**Proteome of mock-infected human A549-ACE2 lung adenocarcinoma cells at 6 h (rows 1–343 of 5147)**

A549 is a human lung adenocarcinoma cell line that naturally makes little ACE2, the entry receptor for SARS-CoV-2, so this line was engineered to express it. These cells received a mock infection and were lysed 6 hours later for whole-cell proteome analysis. They serve as the uninfected reference for the infection experiment.

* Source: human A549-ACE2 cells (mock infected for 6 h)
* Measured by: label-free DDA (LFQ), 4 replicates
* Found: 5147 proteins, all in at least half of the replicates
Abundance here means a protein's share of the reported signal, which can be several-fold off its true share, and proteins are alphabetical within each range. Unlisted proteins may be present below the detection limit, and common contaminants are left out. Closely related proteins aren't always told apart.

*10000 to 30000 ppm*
ACTG1 [P63261]; EEF1A1 [P68104]; EEF2 [P13639]; ENO1 [P06733]; GAPDH [P04406]; H2AC18/H2AC20 [Q6FI13]; H4C1 [P62805]; HSP90AB1 [P08238]; HSPA1A/HSPA1B [P0DMV8]; HSPA8 [P11142]; HSPD1 [P10809]; TUBA1B [P68363]; TUBB [P07437].

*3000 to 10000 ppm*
ACTN4 [O43707]; ALDH1A1 [P00352]; ALDOA [P04075]; CCT2 [P78371]; CCT6A [P40227]; CFL1 [P23528]; CKB [P12277]; EEF1G [P26641]; EIF4A1 [P60842]; EIF5A/EIF5AL1 [P63241].
FASN [P49327]; FLNA [P21333]; H1-2 [P16403]; H2BC5 [P58876]; HNRNPA1/HNRNPA1L2 [P09651]; HNRNPA2B1 [P22626]; HNRNPK [P61978]; HSP90AA1 [P07900]; KRT18 [P05783]; LDHA [P00338].
LDHB [P07195]; MYH9 [P35579]; NCL [P19338]; NPM1 [P06748]; PARP1 [P09874]; PFN1 [P07737]; PKM [P14618]; PPIA [P62937]; PRDX1 [Q06830]; TPI1 [P60174].
VIM [P08670]; YWHAE [P62258].

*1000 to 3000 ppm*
ACE2 [Q9BYF1]; ACLY [P53396]; ACTC1/ACTA1 [P68032]; AKR1B10 [O60218]; AKR1C1 [Q04828]; ANXA1 [P04083]; ANXA2/ANXA2P2 [P07355]; ATIC [P31939]; ATP5F1A [P25705]; ATP5F1B [P06576]; C1QBP [Q07021]; CA2 [P00918]; CALM3/CALM2/CALM1 [P0DP25]; CALR [P27797]; CANX [P27824]; CCT3 [P49368].
CCT4 [P50991]; CCT5 [P48643]; CCT7 [Q99832]; CCT8 [P50990]; CLTC [Q00610]; CSE1L [P55060]; DDX21 [Q9NR30]; DDX39B [Q13838]; DDX3X/DDX3Y [O00571]; DDX5 [P17844]; DHX9 [Q08211]; DPYSL5 [Q9BPU6]; DYNC1H1 [Q14204]; EEF1B2 [P24534]; EEF1D [P29692]; EIF3A [Q14152].
EIF4G1 [Q04637]; EPRS1 [P07814]; FLNB [O75369]; G6PD [P11413]; GANAB [Q14697]; GART [P22102]; GDI2 [P50395]; GPI [P06744]; GSTP1 [P09211]; H3C15 [Q71DI3]; HMGN2 [P05204]; HNRNPA3 [P51991]; HNRNPC [P07910]; HNRNPD [Q14103]; HNRNPH1 [P31943]; HNRNPL [P14866].
HNRNPM [P52272]; HNRNPR [O43390]; HNRNPU [Q00839]; HSP90B1 [P14625]; HSPA4 [P34932]; HSPA5 [P11021]; HSPA6 [P17066]; HSPA9 [P38646]; HSPE1 [P61604]; ILF3 [Q12906]; IMPDH2 [P12268]; IPO5 [O00410]; KPNA2 [P52292]; KPNB1 [Q14974]; KRT8 [P05787]; LMNB1 [P20700].
LRPPRC [P42704]; MATR3 [P43243]; MDH2 [P40926]; MIF [P14174]; MTHFD1 [P11586]; NAP1L1 [P55209]; NME2 [P22392]; NONO [Q15233]; P4HB [P07237]; PA2G4 [Q9UQ80]; PABPC1 [P11940]; PARK7 [Q99497]; PCBP1 [Q15365]; PCNA [P12004]; PDIA3 [P30101]; PDIA4 [P13667].
PDIA6 [Q15084]; PGAM1 [P18669]; PGD [P52209]; PGK1 [P00558]; PHB1 [P35232]; PHGDH [O43175]; PLEC [Q15149]; PLS3 [P13797]; PPA1 [Q15181]; PPP2R1A [P30153]; PRDX2 [P32119]; PRDX3 [P30048]; PRDX6 [P30041]; PRKDC [P78527]; PRPF8 [Q6P2Q9]; PTBP1 [P26599].
PTMA [P06454]; RACK1 [P63244]; RAN [P62826]; RBBP4 [Q09028]; RBBP7 [Q16576]; RPL10A [P62906]; RPL11 [P62913]; RPL17 [P18621]; RPL23A [P62750]; RPL3 [P39023]; RPL4 [P36578]; RPL5 [P46777]; RPL6 [Q02878]; RPL7 [P18124]; RPL7A [P62424]; RPL8 [P62917].
RPL9 [P32969]; RPLP0/RPLP0P6 [P05388]; RPLP1 [P05386]; RPLP2 [P05387]; RPS10 [P46783]; RPS12 [P25398]; RPS13 [P62277]; RPS14 [P62263]; RPS18 [P62269]; RPS19 [P39019]; RPS2 [P15880]; RPS27A [P62979]; RPS3 [P23396]; RPS3A [P61247]; RPS4X [P62701]; RPS5 [P46782].
RPS7 [P62081]; RPS8 [P62241]; RPS9 [P46781]; RPSA [P08865]; SERBP1 [Q8NC51]; SET [Q01105]; SFPQ [P23246]; SLC25A5 [P05141]; SND1 [Q7KZF4]; SNRNP200 [O75643]; SOD1 [P00441]; SPTAN1 [Q13813]; SPTBN1 [Q01082]; SSB [P05455]; STIP1 [P31948]; TCP1 [P17987].
TKT [P29401]; TLN1 [Q9Y490]; TPM3 [P06753]; TRIM28 [Q13263]; TUBB4B [P68371]; TUFM [P49411]; TXN [P10599]; UBA1 [P22314]; UCHL1 [P09936]; VCL [P18206]; VCP [P55072]; XRCC5 [P13010]; XRCC6 [P12956]; YARS1 [P54577]; YWHAZ [P63104].

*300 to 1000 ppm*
AARS1 [P49588]; ACTN1 [P12814]; AHCY [P23526]; AHNAK [Q09666]; AK2 [P54819]; AKR1B1 [P15121]; AKR1C3 [P42330]; ALDH18A1 [P54886]; ALDH3A1 [P30838]; ALYREF [Q86V81]; ANP32A [P39687]; ANXA5 [P08758]; APEX1 [P27695]; APRT [P07741].
ARF1 [P84077]; ASNS [P08243]; ATP1A1 [P05023]; BTF3 [P20290]; CACYBP [Q9HB71]; CAD [P27708]; CAND1 [Q86VP6]; CS [O75390]; DDX1 [Q92499]; DDX17 [Q92841]; DNAJA1 [P31689]; EFTUD2 [Q15029]; EIF3B [P55884]; EIF3C/EIF3CL [Q99613].
EIF3F [O00303]; EIF5B [O60841]; ETFA [P13804]; EZR [P15311]; FBL [P22087]; FKBP4 [Q02790]; G3BP1 [Q13283]; GCN1 [Q92616]; GLO1 [Q04760]; GMPS [P49915]; H2AX [P16104]; H2AZ1/H2AZ2 [P0C0S5]; H2BC21 [Q16778]; HDLBP [Q00341].
HMGB1/HMGB1P1 [P09429]; HNRNPA0 [Q13151]; HNRNPF [P52597]; HPRT1 [P00492]; HSPH1 [Q92598]; IARS1 [P41252]; IGF2BP1 [Q9NZI8]; ILF2 [Q12905]; IMMT [Q16891]; IPO7 [O95373]; IQGAP1 [P46940]; KHDRBS1 [Q07666]; KHSRP [Q92945]; KRT7 [P08729].
LMNA [P02545]; MCM3 [P25205]; MCM4 [P33991]; MCM6 [Q14566]; MCM7 [P33993]; MDH1 [P40925]; MYBBP1A [Q9BQG0]; MYH10 [P35580]; MYL6 [P60660]; NACA [E9PAV3]; NASP [P49321]; OLA1 [Q9NTK5]; PAICS [P22234]; PCBP2 [Q15366].
PDCD6IP [Q8WUM4]; PEBP1 [P30086]; PFAS [O15067]; PHB2 [Q99623]; PPIB [P23284]; PPP1CA [P62136]; PRDX4 [Q13162]; PRKCSH [P14314]; PSAT1 [Q9Y617]; PSMA5 [P28066]; PSMD2 [Q13200]; PSME3 [P61289]; PTGES3 [Q15185]; RANBP1 [P43487].
RANGAP1 [P46060]; RARS1 [P54136]; RBM3 [P98179]; RBMX [P38159]; RCC1 [P18754]; RPL10 [P27635]; RPL12 [P30050]; RPL13 [P26373]; RPL15 [P61313]; RPL18 [Q07020]; RPL19 [P84098]; RPL22 [P35268]; RPL23 [P62829]; RPL27 [P61353].
RPL27A [P46776]; RPL31 [P62899]; RPN1 [P04843]; RPS11 [P62280]; RPS15A [P62244]; RPS16 [P62249]; RPS17 [P08708]; RPS20 [P60866]; RPS23 [P62266]; RPS25 [P62851]; RPS26/RPS26P11 [P62854]; RPS6 [P62753]; RTCB [Q9Y3I0]; RUVBL1 [Q9Y265].
S100A6 [P06703]; SF3A1 [Q15459]; SF3B1 [O75533]; SF3B3 [Q15393]; SHMT2 [P34897]; SLC3A2 [P08195]; SRSF1 [Q07955]; SRSF7 [Q16629]; ST13/ST13P5 [P50502]; SUPT16H [Q9Y5B9]; SYNCRIP [O60506]; TAGLN2 [P37802]; TALDO1 [P37837]; TARS1 [P26639].
TMSB4X [P62328]; TPR [P12270]; TPT1 [P13693]; TRAP1 [Q12931]; U2AF2 [P26368]; UBE2N [P61088]; UGDH [O60701]; VDAC1 [P21796]; VDAC2 [P45880]; XPO1 [O14980]; YWHAB [P31946]; YWHAG [P61981]; YWHAQ [P27348].

Glycolytic enzymes, chaperones, translation factors, histones and cytoskeletal proteins lead the list, as expected for a fast-growing cultured line. Keratins 8 and 18 reflect the epithelial origin of the cells. Aldehyde dehydrogenase 1A1 and creatine kinase B rank unusually high for a generic cell line.